== Glrx3, Glutaredoxin-3, Mus musculus (entries 1 to 224 of 448) ==

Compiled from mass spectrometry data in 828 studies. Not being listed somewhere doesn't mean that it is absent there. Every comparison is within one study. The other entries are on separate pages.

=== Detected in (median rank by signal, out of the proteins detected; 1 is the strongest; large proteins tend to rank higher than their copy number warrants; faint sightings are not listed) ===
- cortico-hippocampal neurons: no. 200 of 3800 (1 study)
- embryonic cerebral cortex: no. 260 of 6200 (2 studies, 180 to 350)
- peripheral nerve: no. 190 of 2900 (1 study)
- Hepa 1-6 cells: no. 290 of 6100 (2 studies, 250 to 320)
- hepatoma cells: no. 360 of 8600 (1 study)
- neocortex: no. 290 of 5100 (1 study)
- midbrain: no. 290 of 5100 (1 study)
- granulosa cells: no. 250 of 3200 (1 study)
- pluripotent stem cells: no. 380 of 7000 (1 study)
- activated splenocytes: no. 330 of 5000 (1 study)
- neuroblastoma tumor: no. 420 of 8200 (2 studies, 410 to 420)
- blood progenitor cells: no. 420 of 8300 (1 study)
- neural stem cells: no. 310 of 4000 (3 studies, 180 to 870)
- B16-F10 cells: no. 420 of 7400 (1 study)
- IMG microglial cells: no. 430 of 7700 (2 studies, 330 to 540)
- gonadal adipose tissue: no. 390 of 6400 (1 study)
- lens fiber cells: no. 240 of 2300 (1 study)
- round spermatids: no. 400 of 6100 (2 studies, 330 to 470)
- BMA3.1A7 cells: no. 380 of 5500 (1 study)
- small intestine: no. 380 of 5200 (3 studies, 320 to 920)
- retinal progenitor cells: no. 370 of 4700 (1 study)
- adipose tissue: no. 440 of 6500 (1 study)
- skin fibroblasts: no. 410 of 5400 (1 study)
- germinal vesicle oocytes: no. 340 of 3800 (2 studies, 240 to 440)
- testis: no. 430 of 5500 (8 studies, middle half 300 to 490)
- calvarial osteoblasts: no. 400 of 4800 (1 study)
- immortalized bone marrow-derived macrophages: no. 390 of 4400 (5 studies, 130 to 640)
- somites: no. 520 of 7500 (1 study)
- activated T cells: no. 290 of 2300 (1 study)
- anterior presomitic mesoderm: no. 540 of 7500 (1 study)
- posterior presomitic mesoderm: no. 540 of 7400 (1 study)
- subcutaneous white adipose tissue: no. 500 of 6100 (3 studies, 400 to 1100)
- cancer-associated fibroblasts: no. 470 of 5500 (1 study)
- embryonic stem cells: no. 450 of 4900 (26 studies, middle half 260 to 540)
- Hoxb8 progenitor cells: no. 440 of 4800 (1 study)
- full-grown oocytes: no. 370 of 3200 (2 studies, 300 to 440)
- CGR8 cells: no. 510 of 6000 (1 study)
- preCFU-E bone marrow progenitors: no. 440 of 4400 (1 study)
- head: no. 510 of 5800 (1 study)
- immortalized macrophages: no. 470 of 4900 (1 study)
- bEnd.3 cells: no. 490 of 5300 (2 studies, 390 to 600)
- MII oocytes: no. 410 of 3800 (4 studies, 290 to 710)
- pre-B cells: no. 370 of 3000 (2 studies, 310 to 430)
- large intestine: no. 580 of 7300 (1 study)
- cardiac outflow tract: no. 540 of 6200 (1 study)
- gastruloids: no. 490 of 5000 (1 study)
- BV-2 cells: no. 540 of 6000 (5 studies, 400 to 1200)
- AML12 cells: no. 450 of 4100 (3 studies, 410 to 500)
- pancreatic epithelial cells: no. 520 of 5400 (1 study)
- muscle-tendon junction: no. 420 of 3400 (1 study)
- rectus femoris muscle: no. 380 of 2700 (1 study)
- quadriceps muscle: no. 410 of 3100 (3 studies, 230 to 550)
- Ba/F3 cells: no. 520 of 4900 (3 studies, 360 to 620)
- tenocytes: no. 590 of 6200 (1 study)
- embryo head: no. 660 of 7400 (1 study)
- neural progenitor cells: no. 370 of 2400 (3 studies, 300 to 390)
- B16 cells: no. 580 of 5600 (1 study)
- oocytes and preimplantation embryos: no. 400 of 2600 (1 study)
- KPK cells: no. 470 of 3700 (1 study)
- cytotoxic T cells: no. 640 of 6600 (5 studies, 580 to 810)
- hematopoietic progenitor cells: no. 650 of 6600 (1 study)
- J774A.1 cells: no. 610 of 5900 (1 study)
- embryo: no. 590 of 5400 (2 studies, 560 to 620)
- NIH-3T3 cells: no. 530 of 4300 (9 studies, middle half 490 to 790)
- LLC cells: no. 600 of 5500 (1 study)
- Pfa1 embryonic fibroblasts: no. 360 of 1900 (1 study)
- cortical cultures: no. 530 of 4200 (1 study)
- 2-cell embryo: no. 350 of 1800 (2 studies, 290 to 410)
- preMegE bone marrow progenitors: no. 530 of 4200 (1 study)
- 1-cell embryo: no. 370 of 2000 (2 studies, 320 to 420)
- diaphragm: no. 650 of 6100 (1 study)
- cortical neurons: no. 600 of 5200 (8 studies, middle half 500 to 960)
- LSK hematopoietic stem and progenitor cells: no. 320 of 1500 (1 study)
- late 2-cell embryo: no. 600 of 5200 (2 studies, 490 to 720)
- γδT17 cells: no. 650 of 6100 (1 study)
- LM3 cells: no. 640 of 5800 (1 study)
- muscle stem cells: no. 650 of 5900 (2 studies, 350 to 940)
- skeletal muscle: no. 480 of 3200 (16 studies, middle half 390 to 600)
- spinal cord neural stem cells: no. 620 of 5400 (1 study)
- mammary tumor cells: no. 450 of 2800 (2 studies, 170 to 730)
- natural killer cells: no. 580 of 4600 (2 studies, 400 to 760)
- extensor digitorum longus muscle: no. 500 of 3400 (2 studies, 420 to 590)
- late 1-cell embryo: no. 630 of 5200 (2 studies, 500 to 760)
- muscle: no. 510 of 3500 (3 studies, 400 to 640)
- cortical cultures (Mus musculus with Human alphaherpesvirus 1): no. 560 of 4100 (1 study)
- Neuro-2a cells: no. 630 of 5200 (4 studies, 490 to 750)
- cardiac endothelial cells: no. 400 of 2100 (1 study)
- activated B cells: no. 770 of 7800 (2 studies, 690 to 850)
- iKras PDAC cells: no. 630 of 5100 (1 study)
- hippocampal neurons: no. 760 of 7300 (2 studies, 490 to 1000)
- preosteoclasts: no. 670 of 5600 (1 study)
- MutuDC cells: no. 720 of 6400 (1 study)
- Hoxb8-derived macrophages: no. 650 of 5100 (2 studies, 620 to 670)
- Th2 cells: no. 760 of 7200 (2 studies, 520 to 1000)
- lens: no. 500 of 3100 (2 studies, 490 to 520)
- epididymal white adipose tissue: no. 630 of 4800 (5 studies, 360 to 940)
- pancreas: no. 760 of 7000 (3 studies, 750 to 960)
- soleus muscle: no. 550 of 3500 (8 studies, middle half 480 to 650)
- cortical projection neurons: no. 350 of 1400 (1 study)
- C2C12 cells: no. 730 of 6100 (2 studies, 500 to 960)
- lung fibroblasts: no. 780 of 7100 (1 study)
- thymus: no. 820 of 7800 (3 studies, 620 to 870)
- oocytes: no. 420 of 2000 (8 studies, middle half 290 to 480)
- spermatocytes: no. 780 of 7000 (1 study)
- visceral adipose tissue: no. 750 of 6300 (2 studies, 640 to 860)
- T cells: no. 670 of 5100 (4 studies, 420 to 1100)
- pericytes: no. 670 of 5000 (1 study)
- blood plasma: no. 470 of 2400 (1 study)
- cortical thymic epithelial cells: no. 520 of 2900 (1 study)
- embryonic fibroblasts: no. 670 of 4800 (26 studies, middle half 580 to 870)
- AML cells: no. 730 of 5600 (1 study)
- macrophages: no. 730 of 5500 (2 studies, 710 to 740)
- leukemia stem cells: no. 770 of 6100 (2 studies, 350 to 1200)
- RAW264.7 cells: no. 610 of 3800 (6 studies, 180 to 1800)
- stomach: no. 870 of 7700 (3 studies, 660 to 1100)
- morula: no. 500 of 2400 (4 studies, 480 to 810)
- spermatogonia: no. 790 of 5900 (2 studies, 540 to 1000)
- metaphase II oocytes: no. 420 of 1600 (1 study)
- lung adenocarcinoma cells: no. 770 of 5500 (1 study)
- CD8+ T cells: no. 840 of 6500 (15 studies, middle half 600 to 910)
- spleen: no. 830 of 6300 (12 studies, middle half 670 to 950)
- Hoxb8-FL cells: no. 530 of 2600 (1 study)
- brainstem: no. 740 of 5000 (2 studies, 640 to 850)
- CLU177 cells: no. 680 of 4100 (1 study)
- gastrocnemius muscle: no. 590 of 3100 (6 studies, 490 to 650)
- NCU10K cells: no. 640 of 3600 (1 study)
- left ventricle: no. 720 of 4600 (7 studies, 130 to 2300)
- 8-cell embryo: no. 470 of 1900 (4 studies, 280 to 690)
- hepatocellular carcinoma tumor: no. 360 of 1100 (1 study)
- mini-oocytes: no. 840 of 6000 (1 study)
- brown adipose tissue: no. 670 of 3800 (12 studies, middle half 540 to 830)
- ventral tegmental area: no. 620 of 3200 (1 study)
- forebrain excitatory neurons: no. 750 of 4700 (1 study)
- subcutaneous adipose tissue: no. 870 of 6200 (2 studies, 710 to 1000)
- peritoneal macrophages: no. 910 of 6800 (1 study)
- inhibitory forebrain neurons: no. 680 of 3800 (1 study)
- back skin: no. 670 of 3600 (1 study)
- pancreatic cancer cells: no. 940 of 7100 (1 study)
- left atrium: no. 810 of 5300 (2 studies, 750 to 880)
- bone marrow monocytes: no. 720 of 4100 (1 study)
- bone marrow: no. 750 of 4400 (4 studies, 530 to 880)
- renal proximal tubule cells: no. 510 of 2000 (1 study)
- blastocyst: no. 730 of 4200 (5 studies, 420 to 1000)
- T-cell blasts: no. 730 of 4100 (1 study)
- MEF cells: no. 810 of 5100 (1 study)
- lymph node T cells: no. 950 of 7000 (1 study)
- gonadal white adipocytes: no. 990 of 7600 (1 study)
- 4-cell embryo: no. 470 of 1700 (4 studies, 340 to 670)
- sciatic nerve: no. 840 of 5500 (6 studies, 290 to 990)
- nucleus accumbens: no. 690 of 3600 (2 studies, 680 to 700)
- mast cells: no. 930 of 6600 (1 study)
- primary neurons: no. 1100 of 9200 (1 study)
- right ventricle: no. 800 of 4800 (4 studies, 660 to 2200)
- reprogrammed hepatocytes: no. 720 of 3800 (1 study)
- cultured microglia: no. 970 of 7000 (1 study)
- ovary: no. 960 of 6900 (2 studies, 390 to 1500)
- Pfa1 cells: no. 740 of 4100 (1 study)
- dorsal root ganglion: no. 1000 of 7900 (3 studies, 710 to 1300)
- astrocytes: no. 960 of 6800 (2 studies, 770 to 1200)
- lacrimal gland: no. 450 of 1500 (1 study)
- paw skin: no. 990 of 6900 (2 studies, 890 to 1100)
- spinal cord: no. 680 of 3300 (5 studies, 440 to 960)
- heart: no. 720 of 3500 (34 studies, middle half 640 to 850)
- GT1-7 cells: no. 740 of 3700 (1 study)
- right atrium: no. 910 of 5500 (2 studies, 850 to 970)
- intestinal organoids: no. 830 of 4600 (3 studies, 550 to 1100)
- frontal cortex: no. 800 of 4200 (3 studies, 180 to 1300)
- triceps brachii muscle: no. 550 of 2000 (1 study)
- muscle satellite cells: no. 650 of 2700 (1 study)
- lymph node fibroblastic reticular cells: no. 660 of 2800 (1 study)
- glomeruli: no. 1200 of 9700 (1 study)
- small cell lung cancer cells: no. 970 of 5700 (1 study)
- lung tumor: no. 900 of 5000 (2 studies, 650 to 1200)
- femur: no. 1000 of 6200 (1 study)
- fibroblasts: no. 1000 of 6400 (2 studies, 970 to 1100)
- saliva: no. 680 of 2700 (1 study)
- podocytes: no. 970 of 5500 (2 studies, 280 to 1700)
- brain: no. 940 of 5000 (43 studies, middle half 820 to 1200)
- Hoxb8-derived neutrophils: no. 830 of 3900 (1 study)
- tendon: no. 800 of 3600 (1 study)
- aorta: no. 850 of 4000 (4 studies, 710 to 1800)
- primary hepatocytes: no. 950 of 4900 (2 studies, 780 to 1100)
- cortical neurons (Mus musculus with West Nile virus): no. 940 of 4800 (1 study)
- brain endothelial cells: no. 950 of 4900 (4 studies, 650 to 1200)
- heart infarct border zone: no. 730 of 2900 (1 study)
- blood myeloid cells: no. 1100 of 6000 (1 study)
- liver sinusoidal endothelial cells: no. 1100 of 6500 (1 study)
- NSC-34 cells: no. 1100 of 6300 (1 study)
- alveolar macrophages: no. 890 of 4000 (1 study)
- forepaw: no. 830 of 3500 (1 study)
- RAW264.7 cells (Mus musculus with Streptococcus suis): no. 750 of 2800 (1 study)
- cardiomyocytes: no. 600 of 1800 (3 studies, 590 to 900)
- tail tendon: no. 690 of 2300 (1 study)
- spleen T cells: no. 830 of 3300 (1 study)
- pelvis: no. 1100 of 6100 (1 study)
- nucleus pulposus: no. 940 of 4300 (1 study)
- flexor digitorum brevis muscle: no. 590 of 1700 (1 study)
- intestine: no. 1300 of 7600 (3 studies, 1000 to 1400)
- heart left ventricle: no. 740 of 2500 (8 studies, middle half 680 to 820)
- marginal zone B cells: no. 1000 of 4900 (1 study)
- splenic marginal zone B cells: no. 1000 of 4900 (1 study)
- lung neutrophils: no. 930 of 4000 (2 studies, 750 to 1100)
- bone marrow inflammatory monocytes: no. 1200 of 6700 (1 study)
- forearm bone: no. 1200 of 6400 (1 study)
- tibialis anterior muscle: no. 660 of 1900 (4 studies, 440 to 710)
- bone marrow stromal cells: no. 430 of 800 (1 study)
- microglia: no. 1100 of 5600 (10 studies, middle half 930 to 1400)
- 3T3-L1 adipocytes: no. 830 of 3000 (1 study)
- primary myoblasts: no. 1100 of 5000 (2 studies, 900 to 1300)
- kidney: no. 1100 of 5200 (23 studies, middle half 830 to 1400)
- distal colon: no. 1200 of 6000 (1 study)
- peritoneal exudate cells: no. 1100 of 4700 (1 study)
- kidney medullary cells: no. 1000 of 4200 (1 study)
- fetal liver HSPCs: no. 970 of 3800 (1 study)
- bone marrow-derived macrophages: no. 1000 of 4300 (12 studies, middle half 820 to 1200)
- spleen B cells: no. 1200 of 5900 (2 studies, 980 to 1500)
- striatum: no. 1100 of 5100 (9 studies, middle half 870 to 1200)
- pancreatic cancer organoids: no. 1100 of 5100 (1 study)
- Paneth cells: no. 1100 of 4600 (1 study)
- bone marrow pro/pre-B cells: no. 1000 of 4200 (1 study)
- CD4+ T cells: no. 1300 of 6100 (9 studies, middle half 950 to 1400)
- Paneth cells (Mus musculus with Salmonella enterica): no. 1100 of 4600 (1 study)
- cortical astrocytes: no. 1000 of 3900 (2 studies, 490 to 1500)
- jejunum: no. 1200 of 5400 (3 studies, 1100 to 3400)